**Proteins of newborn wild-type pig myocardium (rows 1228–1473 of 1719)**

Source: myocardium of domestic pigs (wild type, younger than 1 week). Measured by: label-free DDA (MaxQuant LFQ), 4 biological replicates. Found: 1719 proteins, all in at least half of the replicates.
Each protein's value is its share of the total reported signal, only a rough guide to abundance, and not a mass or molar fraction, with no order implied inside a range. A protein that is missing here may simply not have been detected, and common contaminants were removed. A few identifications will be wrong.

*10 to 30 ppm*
- ACADS Short-chain specific acyl-CoA dehydrogenase, mitochondrial
- ACYP1 Acylphosphatase-1
- ANXA4 Annexin A4
- ARF6 ADP-ribosylation factor 6
- ATP6V1A V-type proton ATPase catalytic subunit A
- CD59 CD59 glycoprotein
- COPB1 Coatomer subunit beta
- CSNK2B Casein kinase II subunit beta
- DCPS m7GpppX diphosphatase
- EIF1B Eukaryotic translation initiation factor 1b
- FLOT1 Flotillin-1
- HSPA1L Heat shock 70 kDa protein 1-like
- ITGB1BP2 Integrin beta-1-binding protein 2
- MAOB Amine oxidase [flavin-containing] B
- MMUT Methylmalonyl-CoA mutase, mitochondrial
- MT-ND1 NADH-ubiquinone oxidoreductase chain 1
- MT-ND4 NADH-ubiquinone oxidoreductase chain 4
- MTX1 Metaxin-1
- NLN Neurolysin, mitochondrial
- NP_001070685.1 serine/arginine-rich splicing factor 6
- NP_001072147.1 CD81 antigen
- NP_001093400.1 fatty acid synthase
- NP_001093662.1 serine/threonine-protein phosphatase 2A 56 kDa regulatory subunit alpha isoform
- NP_001098761.1 leucyl-cystinyl aminopeptidase
- NP_001098770.1 COP9 signalosome complex subunit 5
- NP_001098771.1 COP9 signalosome complex subunit 2
- NP_001116608.1 U6 snRNA-associated Sm-like protein LSm2
- NP_001124202.1 estradiol 17-beta-dehydrogenase 8
- NP_001124205.1 adenylosuccinate lyase
- NP_001128438.1 DCC-interacting protein 13-alpha
- NP_001131101.1 endoplasmic reticulum resident protein 44 precursor
- NP_001131111.1 Na(+)/H(+) exchange regulatory cofactor NHE-RF2
- NP_001138857.1 dynein light chain Tctex-type 1
- NP_001153565.1 protein arginine N-methyltransferase 5
- NP_001162173.2 thioredoxin reductase 2, mitochondrial
- NP_001172068.1 sialic acid synthase
- NP_001177098.1 4-hydroxy-2-oxoglutarate aldolase, mitochondrial
- NP_001177156.1 NHP2-like protein 1
- NP_001177159.1 importin subunit alpha-4
- NP_001189469.1 transmembrane emp24 domain-containing protein 7 precursor
- NP_001191702.1 A-kinase anchor protein 1, mitochondrial
- NP_001192332.1 tubulin-folding cofactor B
- NP_001229989.1 ras-related protein Rab-10
- NP_001230549.1 cytoplasmic dynein 1 light intermediate chain 2
- NP_001230584.1 collagen alpha-2(I) chain precursor
- NP_001230609.1 transcription elongation factor A protein 1
- NP_001230736.1 peptidyl-prolyl cis-trans isomerase FKBP10 precursor
- NP_001231176.1 cleavage and polyadenylation specificity factor subunit 5
- NP_001231288.1 tripartite motif-containing protein 54
- NP_001231300.1 peptidyl-prolyl cis-trans isomerase NIMA-interacting 1
- NP_001231318.1 saccharopine dehydrogenase-like oxidoreductase
- NP_001231417.1 nucleobindin-1 precursor
- NP_001231479.1 dual specificity mitogen-activated protein kinase kinase 2
- NP_001231485.1 aminoacyl tRNA synthase complex-interacting multifunctional protein 2 isoform 1
- NP_001231489.1 vesicle-fusing ATPase
- NP_001231652.1 eukaryotic translation initiation factor 3 subunit D
- NP_001233196.1 polyribonucleotide nucleotidyltransferase 1, mitochondrial
- NP_001239141.1 pre-mRNA-splicing factor ATP-dependent RNA helicase DHX15
- NP_001302677.1 mitochondrial import receptor subunit TOM40 homolog
- NP_998952.1 alpha-1-antichymotrypsin 2 precursor
- NP_999504.1 dnaJ homolog subfamily A member 4
- OPTN Optineurin
- PDXK Pyridoxal kinase
- PECAM1 Platelet endothelial cell adhesion molecule
- RAB14 Ras-related protein Rab-14
- RNF114 E3 ubiquitin-protein ligase RNF114
- RPL14 Large ribosomal subunit protein eL14
- RPL31 Large ribosomal subunit protein eL31
- RPS15 Small ribosomal subunit protein uS19
- UCHL3 Ubiquitin carboxyl-terminal hydrolase isozyme L3
- UGP2 UTP--glucose-1-phosphate uridylyltransferase
- XP_001924364.2 C-1-tetrahydrofolate synthase, cytoplasmic isoform X1
- XP_001924843.2 28S ribosomal protein S26, mitochondrial
- XP_001925420.4 EF-hand domain-containing protein D1 isoform X1
- XP_001925482.1 RNA-binding protein 24
- XP_001926138.3 28S ribosomal protein S31, mitochondrial
- XP_001927122.3 adipocyte plasma membrane-associated protein
- XP_001927584.1 coatomer subunit zeta-1 isoform X2
- XP_001928729.1 malectin
- XP_001928829.1 splicing factor 3B subunit 1 isoform X1
- XP_001928883.1 density-regulated protein
- XP_001929323.1 2-deoxynucleoside 5-phosphate N-hydrolase 1 isoform X2
- XP_001929601.1 heparin cofactor 2
- XP_003123385.1 phenylalanine--tRNA ligase alpha subunit isoform X2
- XP_003124519.2 3-methyl-2-oxobutanoate dehydrogenase
- XP_003125950.3 calponin-3
- XP_003127676.1 EF-hand domain-containing protein D2
- XP_003127836.1 poly(ADP-ribose) glycohydrolase ARH3
- XP_003127843.1 splicing factor 3A subunit 3
- XP_003128033.2 UPF0587 protein C1orf123 homolog
- XP_003128384.1 BAG family molecular chaperone regulator 2 isoform X1
- XP_003128705.1 prostaglandin reductase 2 isoform X1
- XP_003128958.1 phosphoglucomutase-2
- XP_003130995.1 vacuolar protein-sorting-associated protein 36 isoform X1
- XP_003131896.1 tax1-binding protein 3
- XP_003132022.3 fragile X mental retardation syndrome-related protein 2
- XP_003132593.1 actin-like protein 6A isoform X1
- XP_003132922.1 26S proteasome non-ATPase regulatory subunit 9
- XP_003133042.1 crk-like protein
- XP_003133368.1 signal peptidase complex subunit 3
- XP_003133809.1 COP9 signalosome complex subunit 8
- XP_003134717.3 podocalyxin
- XP_003134854.3 glycine--tRNA ligase
- XP_003135004.1 histone-binding protein RBBP7 isoform X3
- XP_003353965.2 reticulocalbin-1
- XP_003354151.1 cAMP-dependent protein kinase catalytic subunit alpha isoform X2
- XP_003356046.1 ras-related protein R-Ras
- XP_003356172.1 pantothenate kinase 4
- XP_003356343.3 tyrosine--tRNA ligase, cytoplasmic isoform X1
- XP_003356657.1 protein CutA isoform X2
- XP_003356696.1 fumarylacetoacetase
- XP_003356895.2 grpE protein homolog 1, mitochondrial
- XP_003357238.3 protein phosphatase methylesterase 1
- XP_003359288.1 adenosine kinase isoform X1
- XP_003483427.1 V-type proton ATPase subunit B, brain isoform
- XP_005652622.1 prefoldin subunit 5
- XP_005654441.1 bcl-2-associated transcription factor 1 isoform X4
- XP_005656031.1 hsp70-binding protein 1
- XP_005656593.2 N-alpha-acetyltransferase 15, NatA auxiliary subunit isoform X2
- XP_005657854.1 RNA-binding protein 3 isoform X2
- XP_005659479.2 high mobility group nucleosome-binding domain-containing protein 3 isoform X3
- XP_005659821.1 protein FAM98B
- XP_005660847.1 UBX domain-containing protein 1
- XP_005660930.1 plasma protease C1 inhibitor isoform X1
- XP_005661751.1 eukaryotic peptide chain release factor subunit 1 isoform X2
- XP_005661793.1 prefoldin subunit 1
- XP_005661912.1 actin-related protein 2/3 complex subunit 1A isoform X1
- XP_005663793.1 fibulin-1 isoform X2
- XP_005664641.1 26S proteasome non-ATPase regulatory subunit 8
- XP_005666247.1 protein transport protein Sec23A
- XP_005670809.2 coronin-1C
- XP_005671492.1 STE20-like serine/threonine-protein kinase isoform X2
- XP_005671509.1 structural maintenance of chromosomes protein 3
- XP_013833683.1 mitochondrial inner membrane protein OXA1L, partial
- XP_013834901.1 thy-1 membrane glycoprotein isoform X1
- XP_013834996.1 dolichyl-diphosphooligosaccharide--protein glycosyltransferase subunit STT3A isoform X1
- XP_013835446.1 chromobox protein homolog 1 isoform X2
- XP_013837221.1 twinfilin-2
- XP_013839251.1 sideroflexin-4
- XP_013843662.2 kininogen-1 isoform X1
- XP_013844843.1 CDGSH iron-sulfur domain-containing protein 2
- XP_013851443.1 pentatricopeptide repeat domain-containing protein 3, mitochondrial isoform X3
- XP_013854105.1 reticulocalbin-3
- XP_013854562.2 importin subunit alpha-7 isoform X2
- XP_013854609.1 MAP7 domain-containing protein 1 isoform X6
- XP_020918858.1 plasma membrane calcium-transporting ATPase 4 isoform X5
- XP_020919153.1 guanine nucleotide-binding protein G(i) subunit alpha-1
- XP_020919982.1 3(2),5-bisphosphate nucleotidase 1 isoform X4
- XP_020920146.1 serine/threonine-protein kinase Nek7 isoform X1
- XP_020920318.1 ubiquilin-1 isoform X2
- XP_020920427.1 supervillin isoform X13
- XP_020920924.1 ubiquitin-fold modifier 1 isoform X2
- XP_020921558.1 KDEL motif-containing protein 1
- XP_020921836.1 RNA-binding protein Musashi homolog 2 isoform X11
- XP_020921924.1 pigment epithelium-derived factor isoform X1
- XP_020922048.1 COP9 signalosome complex subunit 1 isoform X1
- XP_020923160.1 flotillin-2 isoform X5
- XP_020923176.1 coronin-6
- XP_020923424.1 delta-aminolevulinic acid dehydratase
- XP_020924081.1 U6 snRNA-associated Sm-like protein LSm3 isoform X1
- XP_020924904.1 niban-like protein 1 isoform X1
- XP_020925129.1 signal recognition particle receptor subunit beta
- XP_020925194.1 28S ribosomal protein S22, mitochondrial isoform X4
- XP_020925395.1 importin subunit alpha-3 isoform X2
- XP_020926350.1 very large A-kinase anchor protein
- XP_020926912.1 uridine 5-monophosphate synthase
- XP_020927201.1 cytoplasmic dynein 1 light intermediate chain 1
- XP_020927370.1 protein-cysteine N-palmitoyltransferase HHAT-like protein isoform X3
- XP_020928261.1 methylmalonyl-CoA epimerase, mitochondrial isoform X1
- XP_020928795.1 paxillin isoform X2
- XP_020929222.1 tyrosine-protein phosphatase non-receptor type 11 isoform X4
- XP_020929584.1 sphingosine-1-phosphate lyase 1 isoform X4
- XP_020929662.1 insulin-degrading enzyme isoform X4
- XP_020930028.1 AP-1 complex subunit beta-1 isoform X4
- XP_020930230.1 erlin-2 isoform X2
- XP_020930480.1 D-2-hydroxyglutarate dehydrogenase, mitochondrial
- XP_020930487.1 Golgi reassembly-stacking protein 2
- XP_020930861.1 mitogen-activated protein kinase kinase kinase MLT isoform X2
- XP_020931138.1 leucine-rich repeat flightless-interacting protein 1 isoform X9
- XP_020931439.1 glycerol-3-phosphate dehydrogenase, mitochondrial isoform X3
- XP_020931603.1 glypican-1 isoform X1
- XP_020932070.1 lanC-like protein 1 isoform X2
- XP_020932073.1 thymidylate kinase isoform X2
- XP_020932553.1 clathrin interactor 1 isoform X2
- XP_020933179.1 junctophilin-2
- XP_020933506.1 protein Hook homolog 3 isoform X2
- XP_020933851.1 casein kinase II subunit alpha
- XP_020933972.1 ankyrin-1
- XP_020934300.1 calcium/calmodulin-dependent protein kinase type II subunit beta isoform X6
- XP_020934513.1 putative RNA-binding protein Luc7-like 2 isoform X8
- XP_020934878.1 ras-related protein Ral-A isoform X1
- XP_020935064.1 cold-inducible RNA-binding protein isoform X2
- XP_020937195.1 kinesin light chain 1 isoform X4
- XP_020937504.1 complement factor H isoform X4
- XP_020937850.1 small nuclear ribonucleoprotein-associated protein N isoform X1
- XP_020938472.1 splicing factor 3B subunit 2 isoform X5
- XP_020938691.1 thioredoxin-related transmembrane protein 2 isoform X3
- XP_020938775.1 CUGBP Elav-like family member 1 isoform X10
- XP_020938953.1 pleckstrin homology domain-containing family A member 7 isoform X15
- XP_020939130.1 regulator of nonsense transcripts 1 isoform X4
- XP_020939137.1 peptidyl-prolyl cis-trans isomerase FKBP8 isoform X1
- XP_020939193.1 60S ribosomal protein L18a isoform X2
- XP_020939675.1 ran-binding protein 3 isoform X12
- XP_020939840.1 guanine nucleotide-binding protein G(I)/G(S)/G(O) subunit gamma-7
- XP_020940028.1 drebrin isoform X3
- XP_020940620.1 leucine--tRNA ligase, cytoplasmic
- XP_020940820.1 SLC35A4 upstream open reading frame protein
- XP_020942003.1 general transcription factor II-I isoform X6
- XP_020942052.1 transforming growth factor beta-1-induced transcript 1 protein isoform X2
- XP_020942646.1 isoleucine--tRNA ligase, cytoplasmic isoform X2
- XP_020942852.1 eukaryotic translation initiation factor 5B isoform X2
- XP_020943070.1 AP2-associated protein kinase 1
- XP_020943837.1 constitutive coactivator of PPAR-gamma-like protein 1 isoform X2
- XP_020943841.1 band 4.1-like protein 2 isoform X9
- XP_020944279.1 protein FAM49B isoform X2
- XP_020945664.1 cold shock domain-containing protein E1 isoform X4
- XP_020946556.1 protein canopy homolog 2 isoform X1
- XP_020947616.1 methionine-R-sulfoxide reductase B3 isoform X2
- XP_020948164.1 bcl-2-like protein 13
- XP_020948844.1 NAD-dependent protein deacetylase sirtuin-2 isoform X1
- XP_020949263.1 quinone oxidoreductase isoform X1
- XP_020949745.1 tubulin polymerization-promoting protein family member 3
- XP_020949901.1 myosin light chain kinase 3 isoform X1
- XP_020950232.1 echinoderm microtubule-associated protein-like 2 isoform X4
- XP_020950268.1 retinal dehydrogenase 2 isoform X2
- XP_020950448.1 myosin-14 isoform X6
- XP_020950648.1 retinol dehydrogenase 13
- XP_020950674.1 60S ribosomal protein L28 isoform X1
- XP_020950836.1 agrin isoform X1
- XP_020950890.1 leucine-rich repeat-containing protein 47
- XP_020950925.1 dnaJ homolog subfamily C member 11
- XP_020951588.1 thyroid hormone receptor-associated protein 3
- XP_020951690.1 tubulin beta-6 chain
- XP_020951726.1 ras-related protein Rab-12
- XP_020951867.1 desmocollin-2 isoform X1
- XP_020952320.1 thioredoxin domain-containing protein 12
- XP_020953202.1 mitochondrial import inner membrane translocase subunit TIM50
- XP_020953292.1 heterochromatin protein 1-binding protein 3 isoform X1
- XP_020954555.1 tight junction protein ZO-1 isoform X15
- XP_020955357.1 echinoderm microtubule-associated protein-like 1 isoform X7
- XP_020955562.1 sec1 family domain-containing protein 1 isoform X4
- XP_020956357.1 synaptopodin-2 isoform X1
- XP_020956467.1 wolframin
- XP_020956533.1 C-terminal-binding protein 1 isoform X5
- XP_020957466.1 thioredoxin-related transmembrane protein 1 isoform X2
- XP_020957516.1 protein transport protein Sec31A isoform X26